Title: Probable glutathione S-transferase (PA1890), Pseudomonas aeruginosa

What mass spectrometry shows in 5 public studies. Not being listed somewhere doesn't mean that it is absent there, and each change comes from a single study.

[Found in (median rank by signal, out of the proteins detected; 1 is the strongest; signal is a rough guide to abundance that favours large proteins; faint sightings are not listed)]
cultured cells (Pseudomonas aeruginosa with Pseudomonas phage WCHPA-P1)	rank 1300 of 3400 (1 study)
cultured cells	rank 1500 of 3800 (4 studies, 1200 to 1600)

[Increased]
oxaborole-resistant mutant 5 vs wild type — Pseudomonas aeruginosa cultured in LB medium to early stationary phase — 1.7x (n=4)
oxaborole-resistant mutant 7 vs wild type — Pseudomonas aeruginosa cultured in LB medium to early stationary phase — 1.9x (n=4)
oxaborole-resistant mutant 10 vs wild type — Pseudomonas aeruginosa cultured in LB medium to early stationary phase — 1.8x (n=4)
10 µM D3 vs DMSO — Pseudomonas aeruginosa PAO1 cells — 1.6x (n=4)